**Protein content of rat adipose-derived microvascular fragment spheroids [1-384 of 4992]**

Microvascular fragments are short, intact pieces of arterioles, capillaries and venules isolated enzymatically from rat visceral fat. Here they were aggregated alone into spheroids in low-attachment culture for five days. They are used as a ready-made source of vessel-forming cells for engineering vascularized tissue models.

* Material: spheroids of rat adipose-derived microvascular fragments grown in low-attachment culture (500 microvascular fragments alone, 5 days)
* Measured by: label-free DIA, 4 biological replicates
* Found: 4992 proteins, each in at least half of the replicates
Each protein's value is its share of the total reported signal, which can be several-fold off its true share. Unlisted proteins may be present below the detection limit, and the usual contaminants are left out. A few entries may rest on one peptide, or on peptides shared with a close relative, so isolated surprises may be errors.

| gene | name | amount (%) | detected in |
| --- | --- | --- | --- |
| Actb | Actin, cytoplasmic 1 | 2 | 4/4 |
| Sod2 | Superoxide dismutase [Mn], mitochondrial | 1.6 | 4/4 |
| ENSRNOG00000065518 | phosphopyruvate hydratase | 1.4 | 4/4 |
| ENSRNOG00000068856 | Glyceraldehyde 3-phosphate dehydrogenase catalytic domain-containing protein | 1.3 | 4/4 |
| Actbl2 | Actin, beta-like 2 | 1 | 4/4 |
| Prdx5 | Peroxiredoxin-5, mitochondrial | 0.97 | 4/4 |
| Cd36 | Platelet glycoprotein 4 | 0.86 | 4/4 |
| Psap | Prosaposin | 0.84 | 4/4 |
| ENSRNOG00000065234 | Glyceraldehyde 3-phosphate dehydrogenase NAD(P) binding domain-containing protein | 0.83 | 4/4 |
| Eef1a2 | Elongation factor 1-alpha 2 | 0.8 | 4/4 |
| Eno1 | Alpha-enolase | 0.78 | 4/4 |
| LOC108352348 | Glyceraldehyde-3-phosphate dehydrogenase | 0.71 | 4/4 |
| LOC100363494 | Ubiquitin B-like | 0.67 | 4/4 |
| ENSRNOG00000069456 | phosphopyruvate hydratase | 0.67 | 4/4 |
| Ldha | L-lactate dehydrogenase A chain | 0.66 | 4/4 |
| AABR07030729.1 | Glyceraldehyde-3-phosphate dehydrogenase | 0.63 | 4/4 |
| Ctsb | Cathepsin B | 0.62 | 4/4 |
| Pkm | Pyruvate kinase PKM | 0.6 | 4/4 |
| Tmsb4x | Thymosin beta-4 | 0.58 | 4/4 |
| Ppia | Peptidyl-prolyl cis-trans isomerase A | 0.58 | 4/4 |
| Aldoa | Fructose-bisphosphate aldolase A | 0.53 | 4/4 |
| Txn | Thioredoxin | 0.51 | 4/4 |
| Gapdh | Glyceraldehyde-3-phosphate dehydrogenase | 0.5 | 4/4 |
| Anxa5 | Annexin A5 | 0.49 | 4/4 |
| Enpep | Glutamyl aminopeptidase | 0.49 | 4/4 |
| Aldoc | Fructose-bisphosphate aldolase C | 0.48 | 4/4 |
| Lrp1 | Prolow-density lipoprotein receptor-related protein 1 | 0.44 | 4/4 |
| Akr1b10 | Aldo-keto reductase family 1, member B8 | 0.43 | 4/4 |
| AC094647.1 | Similar to Aldo-keto reductase family 1, member B8 | 0.43 | 4/4 |
| Calr | Calreticulin | 0.41 | 4/4 |
| Tpi1 | Triosephosphate isomerase | 0.4 | 4/4 |
| ENSRNOG00000064540 | Histone H2B | 0.4 | 4/4 |
| Hspa5 | Endoplasmic reticulum chaperone BiP | 0.37 | 4/4 |
| Ywhae | 14-3-3 protein epsilon | 0.37 | 4/4 |
| Cat | Catalase | 0.36 | 4/4 |
| Calm1/Calm2/Calm3 | Calmodulin-1 | 0.36 | 4/4 |
| ENSRNOG00000065048 | Glyceraldehyde 3-phosphate dehydrogenase NAD(P) binding domain-containing protein | 0.36 | 4/4 |
| P4hb | Protein disulfide-isomerase | 0.36 | 4/4 |
| Anxa2 | Annexin A2 | 0.36 | 4/4 |
| Lgals1 | Galectin-1 | 0.35 | 4/4 |
| Rps27a-ps2 | Ubiquitin-40S ribosomal protein S27a | 0.34 | 4/4 |
| Pgk1 | Phosphoglycerate kinase 1 | 0.34 | 4/4 |
| S100a6 | Protein S100-A6 | 0.34 | 4/4 |
| Eef1a1 | Elongation factor 1-alpha 1 | 0.33 | 4/4 |
| LOC679594 | Similar to polyubiquitin | 0.33 | 4/4 |
| Tuba4a | Tubulin alpha-4A chain | 0.33 | 4/4 |
| Rab10 | Ras-related protein Rab-10 | 0.32 | 4/4 |
| Pfn1 | Profilin-1 | 0.32 | 4/4 |
| Sod1 | Superoxide dismutase [Cu-Zn] | 0.32 | 4/4 |
| Hsp90ab1 | Heat shock protein HSP 90-beta | 0.31 | 4/4 |
| Pgam1 | Phosphoglycerate mutase 1 | 0.31 | 4/4 |
| Gapdh-ps1 | Glyceraldehyde-3-phosphate dehydrogenase, pseudogene 1 | 0.3 | 4/4 |
| Cfl1 | Cofilin-1 | 0.3 | 4/4 |
| Hsp90b1 | Endoplasmin | 0.29 | 4/4 |
| Vdac3 | Non-selective voltage-gated ion channel VDAC3 | 0.28 | 4/4 |
| ENSRNOG00000062500 | Peroxiredoxin C-terminal domain-containing protein | 0.27 | 4/4 |
| Hspa8 | Heat shock cognate 71 kDa protein | 0.27 | 4/4 |
| Rps27a-ps28 | Ubiquitin-40S ribosomal protein S27a | 0.26 | 4/4 |
| Lamp1 | Lysosome-associated membrane glycoprotein 1 | 0.26 | 4/4 |
| Atp5f1b | ATP synthase F(1) complex catalytic subunit beta, mitochondrial | 0.26 | 4/4 |
| Mif | Macrophage migration inhibitory factor | 0.26 | 4/4 |
| Mt2 | Metallothionein-2 | 0.26 | 4/4 |
| Akr1e2 | 1,5-anhydro-D-fructose reductase | 0.26 | 4/4 |
| Adipoq | Adiponectin d | 0.25 | 4/4 |
| LOC100910554 | Histone H2A | 0.25 | 4/4 |
| Tubb6 | Tubulin beta chain | 0.25 | 4/4 |
| Gstp1 | Glutathione S-transferase P | 0.25 | 4/4 |
| Ldhb | L-lactate dehydrogenase B chain | 0.25 | 4/4 |
| LOC100362738 | Pyruvate kinase | 0.24 | 4/4 |
| Hspa2 | Heat shock-related 70 kDa protein 2 | 0.24 | 4/4 |
| Prdx1 | Peroxiredoxin-1 | 0.24 | 4/4 |
| Serpinb2 | Plasminogen activator inhibitor 2 type A | 0.23 | 4/4 |
| Tuba1c | Tubulin alpha-1C chain | 0.23 | 4/4 |
| Mgst1 | Microsomal glutathione S-transferase 1 | 0.23 | 4/4 |
| Pdia3 | Protein disulfide-isomerase A3 | 0.23 | 4/4 |
| Atp5f1a | ATP synthase F(1) complex subunit alpha, mitochondrial | 0.23 | 4/4 |
| Cd9 | CD9 antigen | 0.22 | 4/4 |
| Gsta3 | Glutathione S-transferase alpha-3 | 0.22 | 4/4 |
| Tmsb10 | Thymosin beta-10 | 0.22 | 4/4 |
| H1-4 | Histone H1.4 | 0.22 | 4/4 |
| Krt8 | Keratin, type II cytoskeletal 8 | 0.21 | 4/4 |
| Ptges | Prostaglandin E synthase | 0.21 | 4/4 |
| Ptgs2 | Prostaglandin G/H synthase 2 | 0.2 | 4/4 |
| Aoc3 | Amine oxidase [copper-containing] 3 | 0.2 | 4/4 |
| Tkt | Transketolase | 0.2 | 4/4 |
| Trap1 | Heat shock protein 75 kDa, mitochondrial | 0.2 | 4/4 |
| Nme2 | Nucleoside diphosphate kinase B | 0.2 | 4/4 |
| Anxa6 | Annexin A6 | 0.2 | 4/4 |
| Tubb5 | Tubulin beta-5 chain | 0.2 | 4/4 |
| Upp1 | Uridine phosphorylase | 0.2 | 4/4 |
| Ctsa | Carboxypeptidase | 0.2 | 4/4 |
| Ptma | Prothymosin alpha | 0.2 | 4/4 |
| Ywhag | 14-3-3 protein gamma | 0.2 | 4/4 |
| Ywhaz | 14-3-3 protein zeta/delta | 0.19 | 4/4 |
| Rplp2 | Large ribosomal subunit protein P2 | 0.19 | 4/4 |
| Slc25a4 | ADP/ATP translocase 1 | 0.19 | 4/4 |
| Eif5a | Eukaryotic translation initiation factor 5A-1 | 0.19 | 4/4 |
| Zfyve27 | Protrudin | 0.19 | 3/4 |
| Mdh2 | Malate dehydrogenase, mitochondrial | 0.19 | 4/4 |
| Tubb3 | Tubulin beta-3 chain | 0.18 | 4/4 |
| Arhgdia | Rho GDP-dissociation inhibitor 1 | 0.18 | 4/4 |
| AC098459.1 | L-lactate dehydrogenase | 0.18 | 2/4 |
| Vat1 | Synaptic vesicle membrane protein VAT-1 homolog | 0.17 | 4/4 |
| Anxa3 | Annexin A3 | 0.17 | 4/4 |
| Fabp4 | Fatty acid-binding protein, adipocyte | 0.17 | 4/4 |
| Lgals3 | Galectin-3 | 0.17 | 4/4 |
| Pgd | 6-phosphogluconate dehydrogenase, decarboxylating | 0.17 | 4/4 |
| Got2 | Aspartate aminotransferase, mitochondrial | 0.17 | 4/4 |
| Hspa1l | Heat shock 70 kDa protein 1-like | 0.17 | 4/4 |
| Eef2 | Elongation factor 2 | 0.16 | 4/4 |
| Fcer1g | High affinity immunoglobulin epsilon receptor subunit gamma | 0.16 | 4/4 |
| Rpl7 | Large ribosomal subunit protein uL30 | 0.15 | 4/4 |
| Rpl12 | Large ribosomal subunit protein uL11 | 0.15 | 4/4 |
| Rpl10a | Large ribosomal subunit protein uL1 | 0.15 | 4/4 |
| H4c2 | Histone H4 | 0.15 | 4/4 |
| Gda | Guanine deaminase | 0.15 | 4/4 |
| Rpsa | Small ribosomal subunit protein uS2 | 0.15 | 4/4 |
| Cbr1 | Carbonyl reductase [NADPH] 1 | 0.15 | 4/4 |
| Akr1b1 | Aldo-keto reductase family 1 member B1 | 0.15 | 4/4 |
| Rpl35 | Large ribosomal subunit protein uL29 | 0.14 | 4/4 |
| Ces1d | Carboxylesterase 1D | 0.14 | 4/4 |
| LOC679899 | 40S ribosomal protein S20 | 0.14 | 4/4 |
| Dpysl2 | Dihydropyrimidinase-related protein 2 | 0.14 | 4/4 |
| Actg1 | Actin, cytoplasmic 2 | 0.14 | 4/4 |
| Ran | GTP-binding nuclear protein Ran | 0.14 | 4/4 |
| Eif4a1 | ATP-dependent RNA helicase | 0.14 | 4/4 |
| A1i3 | Alpha-1-inhibitor 3 | 0.14 | 4/4 |
| Arf5 | ADP-ribosylation factor 5 | 0.13 | 4/4 |
| Rps25 | Small ribosomal subunit protein eS25 | 0.13 | 4/4 |
| S100a11 | Protein S100-A11 | 0.13 | 4/4 |
| H3-3b | Histone H3.3 | 0.13 | 4/4 |
| Ctsc | Dipeptidyl peptidase 1 | 0.13 | 4/4 |
| Pcp4 | Calmodulin regulator protein PCP4 | 0.13 | 4/4 |
| Copg1 | Coatomer subunit gamma-1 | 0.13 | 4/4 |
| Anxa1 | Annexin A1 | 0.13 | 4/4 |
| Rps4x | Small ribosomal subunit protein eS4 | 0.13 | 4/4 |
| S100a4 | Protein S100-A4 | 0.13 | 4/4 |
| Tpm3 | Tropomyosin alpha-3 chain | 0.13 | 4/4 |
| Hspd1 | 60 kDa heat shock protein, mitochondrial | 0.13 | 4/4 |
| Cma1 | Chymase | 0.13 | 4/4 |
| Rack1 | Small ribosomal subunit protein RACK1 | 0.13 | 4/4 |
| Msn | Moesin | 0.12 | 4/4 |
| ENSRNOG00000063289 | ADP/ATP translocase | 0.12 | 4/4 |
| Tagln2 | Transgelin-2 | 0.12 | 4/4 |
| Cstb | Cystatin-B | 0.12 | 4/4 |
| Ppib | Peptidyl-prolyl cis-trans isomerase B | 0.12 | 4/4 |
| Prdx2 | Peroxiredoxin-2 | 0.12 | 4/4 |
| Rps3 | Small ribosomal subunit protein uS3 | 0.12 | 4/4 |
| Vdac1 | Non-selective voltage-gated ion channel VDAC1 | 0.12 | 4/4 |
| Slc25a3 | Solute carrier family 25 member 3 | 0.12 | 4/4 |
| Gpi | Glucose-6-phosphate isomerase | 0.12 | 4/4 |
| Arf4 | ADP-ribosylation factor 4 | 0.12 | 4/4 |
| Arf1 | ADP-ribosylation factor 1 | 0.12 | 4/4 |
| Gm2a | GM2 ganglioside activator | 0.12 | 4/4 |
| Bsg | Basigin | 0.12 | 4/4 |
| LOC103692210 | 40S ribosomal protein S12 | 0.12 | 4/4 |
| Aco2 | Aconitate hydratase, mitochondrial | 0.12 | 4/4 |
| Hspe1 | 10 kDa heat shock protein, mitochondrial | 0.11 | 4/4 |
| ENSRNOG00000063807 | 40S ribosomal protein S2 | 0.11 | 4/4 |
| Akr1c9 | 3-alpha-hydroxysteroid dehydrogenase | 0.11 | 4/4 |
| Itgb1 | Integrin beta-1 | 0.11 | 4/4 |
| Rplp0 | Large ribosomal subunit protein uL10 | 0.11 | 4/4 |
| Rps8 | Small ribosomal subunit protein eS8 | 0.11 | 4/4 |
| Slc25a5 | ADP/ATP translocase 2 | 0.11 | 4/4 |
| Blvrb | Biliverdin reductase B | 0.11 | 4/4 |
| Rps3a | Small ribosomal subunit protein eS1 | 0.11 | 4/4 |
| Acly | ATP-citrate synthase | 0.11 | 4/4 |
| Rpl13 | Large ribosomal subunit protein eL13 | 0.11 | 4/4 |
| Pcyox1 | Prenylcysteine oxidase 1 | 0.11 | 4/4 |
| Taldo1 | Transaldolase | 0.11 | 4/4 |
| Hk2 | Hexokinase-2 | 0.11 | 4/4 |
| Gfpt2 | Glutamine--fructose-6-phosphate aminotransferase [isomerizing] 2 | 0.11 | 4/4 |
| Rpl11 | Large ribosomal subunit protein uL5 | 0.11 | 4/4 |
| Sfxn3 | Sideroflexin-3 | 0.11 | 4/4 |
| Prdx6 | Peroxiredoxin-6 | 0.11 | 4/4 |
| Arpc2 | Actin-related protein 2/3 complex subunit 2 | 0.11 | 4/4 |
| Vcp | Transitional endoplasmic reticulum ATPase | 0.11 | 4/4 |
| Hsd11b1 | 11-beta-hydroxysteroid dehydrogenase 1 | 0.11 | 4/4 |
| Tubb4a | Tubulin beta chain | 0.11 | 4/4 |
| Hsp90aa1 | Heat shock protein HSP 90-alpha | 0.11 | 4/4 |
| Cav1 | Caveolin-1 | 0.11 | 4/4 |
| Pdia6 | Protein disulfide-isomerase A6 | 0.1 | 4/4 |
| Cavin1 | Caveolae-associated protein 1 | 0.1 | 4/4 |
| Rsl1d1 | Ribosomal L1 domain-containing protein 1 | 0.1 | 4/4 |
| Tmed10 | Transmembrane emp24 domain-containing protein 10 | 0.1 | 4/4 |
| Tpp1 | Tripeptidyl-peptidase 1 | 0.1 | 4/4 |
| Ptms | Parathymosin | 0.1 | 4/4 |
| Cd44 | CD44 antigen | 0.1 | 4/4 |
| Ctsd | Cathepsin D | 0.1 | 4/4 |
| G6pdx | Glucose-6-phosphate 1-dehydrogenase | 0.1 | 4/4 |
| Rps14 | Small ribosomal subunit protein uS11 | 0.1 | 4/4 |
| Lamp2 | Lysosome-associated membrane glycoprotein 2 | 0.1 | 4/4 |
| Grn | Progranulin | 0.1 | 4/4 |
| Eif4a3 | Eukaryotic initiation factor 4A-III | 0.1 | 4/4 |
| Tpt1 | Translationally-controlled tumor protein | 0.1 | 4/4 |
| Npc2 | NPC intracellular cholesterol transporter 2 | 0.1 | 4/4 |
| Enpp3 | Ectonucleotide pyrophosphatase/phosphodiesterase family member 3 | 0.1 | 4/4 |
| Rpl23a | Large ribosomal subunit protein uL23 | 0.1 | 4/4 |
| Rpl26 | Large ribosomal subunit protein uL24 | 0.099 | 4/4 |
| Rpl3 | Large ribosomal subunit protein uL3 | 0.099 | 4/4 |
| Rplp1 | Large ribosomal subunit protein P1 | 0.099 | 4/4 |
| Cd47 | Leukocyte surface antigen CD47 | 0.097 | 4/4 |
| Eef1g | Elongation factor 1-gamma | 0.097 | 4/4 |
| Tmx3 | Thioredoxin-related transmembrane protein 3 | 0.097 | 4/4 |
| Rps5 | Small ribosomal subunit protein uS7 | 0.097 | 4/4 |
| Canx | Calnexin | 0.096 | 4/4 |
| LOC120099223 | High mobility group protein B1-like | 0.096 | 4/4 |
| Rps18 | Small ribosomal subunit protein uS13 | 0.094 | 4/4 |
| Rpl15 | Large ribosomal subunit protein eL15 | 0.093 | 4/4 |
| Rpl17 | Large ribosomal subunit protein uL22 | 0.093 | 4/4 |
| Tktl2 | Transketolase-like 2 | 0.092 | 2/4 |
| Dstn | Destrin | 0.092 | 4/4 |
| B2m | Beta-2-microglobulin | 0.092 | 4/4 |
| Rab1b | Ras-related protein Rab-1B | 0.091 | 4/4 |
| Ldhal6b | L-lactate dehydrogenase | 0.091 | 4/4 |
| Parp9 | Poly (ADP-ribose) polymerase family, member 9 | 0.091 | 4/4 |
| Anp32b | Acidic leucine-rich nuclear phosphoprotein 32 family member B | 0.091 | 4/4 |
| Rap1b | Ras-related protein Rap-1b | 0.09 | 4/4 |
| Rpl18 | Large ribosomal subunit protein eL18 | 0.088 | 4/4 |
| Serpinh1 | Serpin H1 | 0.087 | 4/4 |
| Rpl6 | Large ribosomal subunit protein eL6 | 0.087 | 4/4 |
| Rpl4 | Large ribosomal subunit protein uL4 | 0.086 | 4/4 |
| Gaa | Lysosomal alpha-glucosidase | 0.086 | 4/4 |
| Prmt1 | Protein arginine N-methyltransferase 1 | 0.086 | 4/4 |
| Rhoa | Transforming protein RhoA | 0.086 | 4/4 |
| Gdi2 | Rab GDP dissociation inhibitor beta | 0.085 | 4/4 |
| Ptgs1 | Prostaglandin G/H synthase 1 | 0.085 | 4/4 |
| Rpl14 | Large ribosomal subunit protein eL14 | 0.085 | 4/4 |
| Phb1 | Prohibitin 1 | 0.085 | 4/4 |
| Mdh1 | Malate dehydrogenase, cytoplasmic | 0.084 | 4/4 |
| Plpp1 | Phospholipid phosphatase 1 | 0.084 | 4/4 |
| Ugdh | UDP-glucose 6-dehydrogenase | 0.084 | 4/4 |
| Pebp1 | Phosphatidylethanolamine-binding protein 1 | 0.083 | 4/4 |
| Rps9 | Small ribosomal subunit protein uS4 | 0.083 | 4/4 |
| Gnb2 | Guanine nucleotide-binding protein G(I)/G(S)/G(T) subunit beta-2 | 0.083 | 4/4 |
| Rac2 | Rac family small GTPase 2 | 0.082 | 4/4 |
| Dpp7 | Dipeptidyl peptidase 2 | 0.082 | 4/4 |
| Rps2-ps13 | 40S ribosomal protein S2 | 0.082 | 4/4 |
| Sypl1 | Synaptophysin-like 1 | 0.082 | 4/4 |
| Cap1 | Adenylyl cyclase-associated protein 1 | 0.081 | 4/4 |
| Psma1 | Proteasome subunit alpha type-1 | 0.081 | 4/4 |
| Apoe | Apolipoprotein E | 0.081 | 4/4 |
| Atp2a2 | Sarcoplasmic/endoplasmic reticulum calcium ATPase 2 | 0.081 | 4/4 |
| Ssr4 | Translocon-associated protein subunit delta | 0.081 | 4/4 |
| Rpn1 | Dolichyl-diphosphooligosaccharide--protein glycosyltransferase subunit 1 | 0.081 | 4/4 |
| Hspa9 | Stress-70 protein, mitochondrial | 0.08 | 4/4 |
| LOC120095009 | Similar to ribosomal protein L31 | 0.079 | 4/4 |
| Cdc42 | Cell division control protein 42 homolog | 0.079 | 4/4 |
| Ahcy | Adenosylhomocysteinase | 0.079 | 4/4 |
| ENSRNOG00000066953 | 60S ribosomal protein L21 | 0.079 | 4/4 |
| Glud1 | Glutamate dehydrogenase 1, mitochondrial | 0.079 | 4/4 |
| Rpl32 | Large ribosomal subunit protein eL32 | 0.078 | 4/4 |
| Rps16 | Small ribosomal subunit protein uS9 | 0.077 | 4/4 |
| Park7 | Parkinson disease protein 7 homolog | 0.077 | 4/4 |
| Cdh13 | Cadherin 13 | 0.077 | 4/4 |
| Rpl8 | Large ribosomal subunit protein uL2 | 0.077 | 4/4 |
| Txnrd1 | Thioredoxin reductase 1, cytoplasmic | 0.076 | 4/4 |
| Slc4a1 | Band 3 anion transport protein | 0.076 | 4/4 |
| Rab7a | Ras-related protein Rab-7a | 0.076 | 4/4 |
| P16391 | RT1 class I histocompatibility antigen, AA alpha chain | 0.076 | 4/4 |
| Vdac2 | Non-selective voltage-gated ion channel VDAC2 | 0.076 | 4/4 |
| Rps15a | Small ribosomal subunit protein uS8 | 0.074 | 4/4 |
| Eef1b2 | Elongation factor 1-beta | 0.074 | 4/4 |
| Rpl30 | Large ribosomal subunit protein eL30 | 0.074 | 4/4 |
| Rtn3 | Reticulon-3 | 0.074 | 4/4 |
| Rps24 | Small ribosomal subunit protein eS24 | 0.073 | 4/4 |
| Rab14 | Ras-related protein Rab-14 | 0.073 | 4/4 |
| Hint1 | Adenosine 5'-monophosphoramidase HINT1 | 0.073 | 4/4 |
| Rp2 | Protein XRP2 | 0.073 | 4/4 |
| Hnrnpk | Heterogeneous nuclear ribonucleoprotein K | 0.073 | 4/4 |
| Pgrmc2 | Membrane-associated progesterone receptor component 2 | 0.072 | 4/4 |
| Rpl9 | Large ribosomal subunit protein uL6 | 0.071 | 4/4 |
| Cpa3 | Mast cell carboxypeptidase A | 0.071 | 4/4 |
| Fabp5 | Fatty acid-binding protein 5 | 0.071 | 4/4 |
| Tspan8 | Tetraspanin | 0.071 | 4/4 |
| Rps10 | Small ribosomal subunit protein eS10 | 0.07 | 4/4 |
| Atp5pd | ATP synthase peripheral stalk subunit d, mitochondrial | 0.07 | 4/4 |
| Pcbp1 | Poly(rC) binding protein 1 | 0.07 | 4/4 |
| Ahnak | AHNAK nucleoprotein | 0.07 | 4/4 |
| Calu | Calumenin | 0.07 | 4/4 |
| Set | Protein SET | 0.07 | 4/4 |
| Scarb2 | Lysosome membrane protein 2 | 0.07 | 4/4 |
| Rab11b | Ras-related protein Rab-11B | 0.069 | 4/4 |
| Rps20 | Small ribosomal subunit protein uS10 | 0.069 | 4/4 |
| AABR07016623.1 | 60S ribosomal protein L28 | 0.069 | 4/4 |
| Tubb4b | Tubulin beta-4B chain | 0.069 | 4/4 |
| Cycs | Cytochrome c, somatic | 0.069 | 4/4 |
| Fth1 | Ferritin heavy chain | 0.069 | 4/4 |
| Mvp | Major vault protein | 0.069 | 4/4 |
| Npm1 | Nucleophosmin | 0.069 | 4/4 |
| Flna | Filamin A | 0.068 | 4/4 |
| Rps19 | Small ribosomal subunit protein eS19 | 0.068 | 4/4 |
| Nqo1 | NAD(P)H dehydrogenase [quinone] 1 | 0.068 | 4/4 |
| Dbi | Acyl-CoA-binding protein | 0.068 | 4/4 |
| Rpl5 | Large ribosomal subunit protein uL18 | 0.067 | 4/4 |
| Wdr1 | WD repeat-containing protein 1 | 0.067 | 4/4 |
| Mpi | Mannose-6-phosphate isomerase | 0.067 | 4/4 |
| Gpnmb | Transmembrane glycoprotein NMB | 0.066 | 4/4 |
| Rpl27a | Large ribosomal subunit protein uL15 | 0.066 | 4/4 |
| Itsn1 | Intersectin-1 | 0.066 | 4/4 |
| Ddost | Dolichyl-diphosphooligosaccharide--protein glycosyltransferase 48 kDa subunit | 0.066 | 4/4 |
| Apod | Apolipoprotein D | 0.066 | 4/4 |
| ENSRNOG00000066660 | Ribosomal protein L10e/L16 domain-containing protein | 0.065 | 4/4 |
| AABR07007121.1 | 60S ribosomal protein L7a | 0.065 | 4/4 |
| Rpl22 | Large ribosomal subunit protein eL22 | 0.065 | 4/4 |
| Arf2 | ADP-ribosylation factor 2 | 0.065 | 4/4 |
| Akr1a1 | Aldo-keto reductase family 1 member A1 | 0.065 | 4/4 |
| Ca3 | Carbonic anhydrase 3 | 0.065 | 4/4 |
| Atp5f1d | ATP synthase F(1) complex subunit delta, mitochondrial | 0.065 | 4/4 |
| Rps13 | Small ribosomal subunit protein uS15 | 0.065 | 4/4 |
| Pdia4 | Protein disulfide-isomerase A4 | 0.065 | 4/4 |
| Cs | Citrate synthase, mitochondrial | 0.064 | 4/4 |
| Rps15 | Small ribosomal subunit protein uS19 | 0.064 | 4/4 |
| Ube2n | Ubiquitin-conjugating enzyme E2 N | 0.064 | 4/4 |
| RGD1563861 | Similar to ribosomal protein L10 | 0.064 | 4/4 |
| Psme2 | Proteasome activator complex subunit 2 | 0.064 | 4/4 |
| Myof | Myoferlin | 0.064 | 4/4 |
| Sumo3 | Small ubiquitin-related modifier 3 | 0.064 | 4/4 |
| Tmed9 | Transmembrane emp24 domain-containing protein 9 | 0.063 | 4/4 |
| Rps7 | Small ribosomal subunit protein eS7 | 0.063 | 4/4 |
| Rps15a-ps3 | 40S ribosomal protein S15a | 0.063 | 4/4 |
| Cox5a | Cytochrome c oxidase subunit 5A, mitochondrial | 0.062 | 4/4 |
| Ywhaq | 14-3-3 protein theta | 0.062 | 4/4 |
| Gnai2 | Guanine nucleotide-binding protein G(i) subunit alpha-2 | 0.062 | 4/4 |
| Cd68 | Cd68 molecule | 0.062 | 4/4 |
| Pabpc1 | Polyadenylate-binding protein 1 | 0.062 | 4/4 |
| Ncl | Nucleolin | 0.062 | 4/4 |
| Anxa7 | Annexin | 0.062 | 4/4 |
| Dcn | Decorin | 0.062 | 4/4 |
| Rpl27 | Large ribosomal subunit protein eL27 | 0.062 | 4/4 |
| C3 | Complement C3 | 0.061 | 4/4 |
| Rpl13a | Large ribosomal subunit protein uL13 | 0.061 | 4/4 |
| Rps11 | Small ribosomal subunit protein uS17 | 0.061 | 4/4 |
| Cpq | Carboxypeptidase Q | 0.061 | 4/4 |
| Atp5pb | ATP synthase peripheral stalk subunit b, mitochondrial | 0.061 | 4/4 |
| Rpl19 | Large ribosomal subunit protein eL19 | 0.061 | 4/4 |
| RT1-M3-1 | RT1 class Ib, locus M3, gene 1 | 0.061 | 4/4 |
| Cd59 | CD59 glycoprotein | 0.06 | 4/4 |
| Pnp | Purine nucleoside phosphorylase | 0.06 | 4/4 |
| Anxa4 | Annexin A4 | 0.06 | 4/4 |
| Cd63 | CD63 antigen | 0.06 | 4/4 |
| Farsb | Phenylalanine--tRNA ligase beta subunit | 0.06 | 4/4 |
| Fkbp1a | Peptidyl-prolyl cis-trans isomerase FKBP1A | 0.059 | 4/4 |
| Psmd14 | Proteasome 26S subunit, non-ATPase 14 | 0.059 | 4/4 |
| Rps6 | Small ribosomal subunit protein eS6 | 0.059 | 4/4 |
| Psma6 | Proteasome subunit alpha type-6 | 0.059 | 4/4 |
| Cltc | Clathrin heavy chain 1 | 0.058 | 4/4 |
| Ptges3 | Prostaglandin E synthase 3 | 0.058 | 4/4 |
| H1-1 | Histone H1.1 | 0.058 | 4/4 |
| Psmb1 | Proteasome subunit beta type-1 | 0.058 | 4/4 |
| Scin | Scinderin | 0.058 | 4/4 |
| Rpl39 | Large ribosomal subunit protein eL39 | 0.058 | 4/4 |
| Ganab | Glucosidase II alpha subunit | 0.058 | 4/4 |
| Hdgf | Hepatoma-derived growth factor | 0.058 | 4/4 |
| Atp5f1c | ATP synthase F(1) complex subunit gamma, mitochondrial | 0.058 | 4/4 |
| Uba1 | Ubiquitin-like modifier-activating enzyme 1 | 0.057 | 4/4 |
| Atp1a1 | Sodium/potassium-transporting ATPase subunit alpha-1 | 0.057 | 4/4 |
| Slc16a1 | Monocarboxylate transporter 1 | 0.057 | 4/4 |
| Rps26 | Small ribosomal subunit protein eS26 | 0.057 | 4/4 |
| Aldh2 | Aldehyde dehydrogenase, mitochondrial | 0.057 | 4/4 |
| Shmt2 | Serine hydroxymethyltransferase | 0.057 | 4/4 |
| Icam1 | Intercellular adhesion molecule 1 | 0.056 | 4/4 |
| Rac1 | Ras-related C3 botulinum toxin substrate 1 | 0.056 | 4/4 |
| Rpl7-ps3 | Ab2-073 | 0.056 | 4/4 |
| Rpl34-ps1 | 60S ribosomal protein L34 | 0.056 | 4/4 |
| Myl6 | Myosin light polypeptide 6 | 0.055 | 4/4 |
| Eef1d | Elongation factor 1-delta | 0.055 | 4/4 |
| Atp5mg | ATP synthase F(0) complex subunit g, mitochondrial | 0.055 | 4/4 |
| Hspa4 | Heat shock 70 kDa protein 4 | 0.055 | 4/4 |
| Rps2 | Small ribosomal subunit protein uS5 | 0.055 | 4/4 |
| Clic1 | Chloride intracellular channel protein 1 | 0.055 | 4/4 |
| Hprt1 | Hypoxanthine-guanine phosphoribosyltransferase | 0.055 | 4/4 |
| Rnh1 | Ribonuclease inhibitor | 0.055 | 4/4 |
| Rcn1 | Reticulocalbin 1 | 0.054 | 4/4 |
| Tm9sf3 | Transmembrane 9 superfamily member | 0.054 | 4/4 |
| Rps17 | Small ribosomal subunit protein eS17 | 0.054 | 4/4 |
| Eci1 | Enoyl-CoA delta isomerase 1, mitochondrial | 0.054 | 4/4 |
| Vcan | Versican core protein | 0.054 | 4/4 |
| Cyb5r1 | NADH-cytochrome b5 reductase 1 | 0.054 | 4/4 |
| AABR07063632.1 | Ribosomal protein L18e/L15P domain-containing protein | 0.054 | 4/4 |
| Erp29 | Endoplasmic reticulum resident protein 29 | 0.054 | 4/4 |
| Acadl | Long-chain specific acyl-CoA dehydrogenase, mitochondrial | 0.053 | 4/4 |
| Ttc39b | Tetratricopeptide repeat protein 39B | 0.053 | 4/4 |
| Nomo1 | Nodal modulator 1 | 0.053 | 4/4 |

Glycolytic enzymes, actin and mitochondrial antioxidants such as manganese superoxide dismutase and peroxiredoxin-5 lead the list. CD36 and glutamyl aminopeptidase, both typical of fat-tissue capillary endothelium, also rank high, as does LRP1. Fragments freshly isolated from fat can carry resident macrophages and blood cells along with the vessel wall.